# Small ribosomal subunit protein uS3 (RPS3), Saccharomyces cerevisiae

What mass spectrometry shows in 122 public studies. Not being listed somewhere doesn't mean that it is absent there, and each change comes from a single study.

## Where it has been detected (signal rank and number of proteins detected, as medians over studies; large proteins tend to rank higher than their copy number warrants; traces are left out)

meiotic cells | no. 47 of 2600 (1 study)
cultured cells | no. 48 of 2700 (98 studies, middle half 25 to 75)
colonies | no. 120 of 2500 (1 study)
yeast bread (Triticum aestivum with Saccharomyces cerevisiae) | no. 140 of 1400 (1 study)

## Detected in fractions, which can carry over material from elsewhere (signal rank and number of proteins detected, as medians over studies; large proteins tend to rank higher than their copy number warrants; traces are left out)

cultured cells, monosome fraction F1 | no. 1 of 1000 (1 study)
cultured cells, polysome fraction F2 (disomes) | no. 1 of 920 (1 study)
cultured cells, polysome fraction F3 | no. 1 of 840 (1 study)
cultured cells, polysome fraction F4 | no. 1 of 810 (1 study)
cultured cells, heavy polysome fraction F5 | no. 1 of 680 (1 study)
cultured cells, 78,000 g pellet | no. 4 of 2800 (1 study)
cultured cells, 24,000 g pellet | no. 5 of 3400 (1 study)
cultured cells, 12,000 g pellet | no. 15 of 3600 (1 study)
cultured cells, ribosomes | no. 11 of 1900 (1 study)
cultured cells, insoluble fraction | no. 14 of 3000 (2 studies, 13 to 15)
cultured cells, crude membranes | no. 15 of 3500 (1 study)
cultured cells, cytosol | no. 14 of 2600 (1 study)
cultured cells, pellet fraction (high molecular weight complexes) | no. 9 of 830 (1 study)
cultured cells, size-exclusion fraction 5 (high molecular weight) | no. 8 of 610 (1 study)
cultured cells, carbonate-washed membranes | no. 18 of 2900 (1 study)
cultured cells, 1,000 g pellet | no. 23 of 3900 (1 study)
cultured cells, size-exclusion fraction 6 (high molecular weight) | no. 9 of 580 (1 study)
cultured cells, soluble fraction | no. 22 of 2200 (4 studies, 17 to 42)
cultured cells, 6,000 g pellet | no. 32 of 4000 (1 study)
cultured cells, 3,000 g pellet | no. 38 of 3900 (1 study)
cultured cells, ER membranes, Elo3 immunoisolation | no. 37 of 2100 (1 study)
cultured cells, chromatin | no. 89 of 4300 (2 studies)
cultured cells, ER membranes, Rtn1 immunoisolation | no. 55 of 1600 (1 study)
cultured cells, nucleus | no. 140 of 3400 (2 studies, 120 to 150)
cultured cells, vacuoles | no. 100 of 1600 (4 studies, 70 to 210)
cultured cells, mitochondria | no. 200 of 2800 (4 studies, 35 to 320)
cultured cells, vacuolar membrane | no. 320 of 2600 (1 study)

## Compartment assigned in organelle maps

ribosome | yeast cells

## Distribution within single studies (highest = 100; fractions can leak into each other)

fractions of cultured cells: ER membranes, Rtn1 immunoisolation 100, crude membranes 70, carbonate-washed membranes 69, whole 42
fractions of cultured cells: 100 kDa filter retentate 100, 50 kDa filter retentate 5, 30 kDa filter retentate 4
fractions of cultured cells: 78,000 g pellet 100, 24,000 g pellet 39, cytosol 34, 12,000 g pellet 20, down to 6,000 g pellet 12

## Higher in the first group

Saccharomyces cerevisiae yeast cells in beer fermentation; 24 h vs start of fermentation: 1.8x (n=2)
chromatin fraction of alpha-factor G1-arrested Saccharomyces cerevisiae cells; Zeocin vs untreated, in wild-type cells: 1.3x (n=3)
sucrose gradient fractions of formaldehyde-crosslinked cytoplasmic extracts from Saccharomyces cerevisiae BY4741 cells; 0.45 mM H2O2 (15 min) vs untreated, monosome fraction: 4.5x (n=4)
sucrose gradient fractions of formaldehyde-crosslinked cytoplasmic extracts from Saccharomyces cerevisiae BY4741 cells; 10 mM 3-AT (15 min) vs untreated, monosome fraction: 4.9x (n=4)
Saccharomyces cerevisiae cells; 2 h recovery vs YPE growth, wild type: 1.6x (n=3)

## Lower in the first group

wild-type Saccharomyces cerevisiae cells grown in SCD medium; tunicamycin (4 h) vs untreated: 1.9x (n=4)
wild-type Saccharomyces cerevisiae cells grown in SCD medium; tunicamycin (4 h) vs untreated, in rpn4 deletion cells: 1.5x (n=4)
soluble fraction of Saccharomyces cerevisiae cultures; 37 °C for 30 min then recovery at 25 °C vs 25 °C: 1.7x (n=3)
soluble fraction of Saccharomyces cerevisiae cultures; 42 °C for 30 min then recovery at 25 °C vs 25 °C: 2.3x (n=3)
soluble fraction of Saccharomyces cerevisiae cultures; 46 °C for 30 min vs 25 °C: 1.7x (n=3)
diploid SK1 budding yeast cells; 10 h vs 0 h in sporulation medium: 1.6x (n=3)
whole-cell homogenate of Saccharomyces cerevisiae (strain SSY122) cells grown in SCD medium; 8 mM DTT (2 h) vs untreated: 1.6x (n=3)
Saccharomyces cerevisiae cells; ethanol vs glucose as carbon source, wild type: 1.8x (n=4)

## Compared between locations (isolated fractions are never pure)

Saccharomyces cerevisiae cells expressing Elo3 bait grown in SCD complete medium; Elo3-isolated ER membranes vs whole cell lysate: 1.4x higher (n=3)

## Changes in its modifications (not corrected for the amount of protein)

S139 phosphorylation (P05750): Saccharomyces cerevisiae wild-type cells grown in synthetic dextrose complete medium; nitrogen starvation vs exponential growth, wild type: 1.9x higher (n=6)
S221 phosphorylation (P05750): Saccharomyces cerevisiae BY4741 cells; starvation vs exponential growth: 2.5x lower (n=2)
T207 phosphorylation (P05750): Saccharomyces cerevisiae BY4741 cells; starvation vs exponential growth: 1.9x lower (n=2)
T231 phosphorylation (P05750): Saccharomyces cerevisiae cells grown in synthetic dextrose complete medium; rapamycin for 1 h vs untreated, in npr1 deletion cells: 1.6x lower (n=3)
T231 phosphorylation (P05750): Saccharomyces cerevisiae cells grown in SD medium; 8 days of starvation vs exponential growth, both untreated: 1.6x higher (n=3)
T231 phosphorylation (P05750): Saccharomyces cerevisiae wild-type cells grown in synthetic dextrose complete medium; nitrogen starvation vs exponential growth, wild type: 4.7x lower (n=6)
T44 phosphorylation (P05750): Saccharomyces cerevisiae wild-type cells grown in synthetic dextrose complete medium; nitrogen starvation vs exponential growth, wild type: 1.6x higher (n=6)